Leucyl-Glycine

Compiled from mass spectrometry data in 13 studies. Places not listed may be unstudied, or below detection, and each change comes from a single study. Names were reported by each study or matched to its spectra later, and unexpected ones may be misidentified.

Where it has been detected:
- blood serum (Homo sapiens); 4 studies
- cultured cells (Beauveria bassiana); 1 study
- feces (Canis lupus familiaris); 1 study
- head (Drosophila melanogaster); 1 study
- larva (Duponchelia fovealis with Beauveria bassiana); 1 study
- feces (Homo sapiens); 1 study
- urine (Homo sapiens); 1 study
- Fh1fl/fl cells (Mus musculus); 1 study
- Fh1-/- cells (Mus musculus); 1 study
- blood serum (Mus musculus); 1 study
- feces (Mus musculus); 1 study
- cerebral cortex (Mus musculus); 1 study
- extensor digitorum longus muscle (Mus musculus); 1 study
- soleus muscle (Mus musculus); 1 study

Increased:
- high-cellulose purified diet with 1.9% inulin vs low-fiber purified diet, both with anti-PD-1 — feces of female C57BL/6J mice bearing subcutaneous tumors — 1.6-fold (n=6)
- high-cellulose purified diet with 8% inulin vs low-fiber purified diet, both with anti-PD-1 — feces of female C57BL/6J mice bearing subcutaneous tumors — 3.9-fold (n=6)

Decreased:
- low-fiber purified diet vs chow, both with anti-PD-1 — serum of female C57BL/6J mice bearing subcutaneous tumors — 1.7-fold (n=8)
- high-cellulose purified diet vs low-fiber purified diet, both with anti-PD-1 — feces of female C57BL/6J mice bearing subcutaneous tumors — 1.8-fold (n=6)